mmy (UDP-N-acetylglucosamine diphosphorylase) in Drosophila melanogaster

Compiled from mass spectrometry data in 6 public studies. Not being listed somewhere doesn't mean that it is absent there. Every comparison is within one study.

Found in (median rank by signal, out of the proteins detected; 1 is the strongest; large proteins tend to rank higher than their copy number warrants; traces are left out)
- larva — no. 1600 of 5100 (2 studies, 1400 to 1800)
- prepupa — no. 2200 of 6900 (1 study)
- whole body — no. 3200 of 4900 (2 studies, 2100 to 4300)
- testis — no. 3700 of 5700 (1 study)

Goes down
- Fl(2)d knockdown vs lacZ control knockdown, in Drosophila S2R+ cells: 1.6-fold (n=4)